# myosin light polypeptide 6-like (XP_017286447.1), Kryptolebias marmoratus

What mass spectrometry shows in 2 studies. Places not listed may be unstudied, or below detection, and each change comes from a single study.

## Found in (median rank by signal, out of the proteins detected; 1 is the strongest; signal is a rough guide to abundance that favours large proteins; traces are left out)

gonad; rank 46 of 370 (1 study)
liver; rank 270 of 800 (1 study)
brain; rank 320 of 810 (1 study)
forebrain; rank 430 of 1200 (1 study)